## Pentatricopeptide repeat-containing protein At5g28460 (At5g28460), Arabidopsis thaliana

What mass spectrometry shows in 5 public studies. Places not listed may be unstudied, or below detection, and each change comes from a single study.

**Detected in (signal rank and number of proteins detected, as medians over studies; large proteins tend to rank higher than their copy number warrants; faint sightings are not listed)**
- seedling: #3600 of 6100 (1 study)
- seed: #4900 of 7800 (1 study)

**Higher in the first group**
- ciaf1-1 mutant vs wild type Col-0 [leaves of mature rosette of Arabidopsis thaliana]: 1.3× (n=2)
- imbibed (48 h) vs after-ripened seeds, monosomal fraction [seeds of Arabidopsis thaliana accession Col-0]: quantified only in Col IM mono (n=3)

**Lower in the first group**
- Cvi-0 vs Col-0, imbibed seeds, monosomal fraction [seeds of Arabidopsis thaliana accession Cvi-0 vs seeds of Arabidopsis thaliana accession Col-0]: 6.5× (n=3)

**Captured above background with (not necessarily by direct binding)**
- mtIF3-HA pull-down vs wild-type control pull-down [anti-HA pull-downs from mitochondria purified from Arabidopsis thaliana]: quantified only in mtIF3-HA (n=2)